**Bos taurus GALNS (N-acetylgalactosamine-6-sulfatase) [F1MU84]**

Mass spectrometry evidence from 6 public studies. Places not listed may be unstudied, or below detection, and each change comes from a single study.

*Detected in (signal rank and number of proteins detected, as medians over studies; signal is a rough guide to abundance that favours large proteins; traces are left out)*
- myoblasts [no. 740 of 4800 (1 study)]
- granulosa cells [no. 1300 of 4100 (1 study)]
- vitreous humor [no. 710 of 1200 (1 study)]
- kidney [no. 2000 of 5200 (1 study)]
- anterior pituitary [no. 2200 of 3800 (1 study)]

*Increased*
- corpus luteum of German Fleckvieh dairy cows; estrous cycle day 8-12 vs day 5-7: 2.4-fold (n=8)
- corpus luteum of German Fleckvieh dairy cows; estrous cycle day >18 vs day 13-17 (regression): 2.5-fold (n=8)
- primary bovine myoblast lines derived from skeletal muscle and expanded in culture; conventional differentiation medium vs undifferentiated myoblasts in myoblast medium: 3.3-fold (n=2)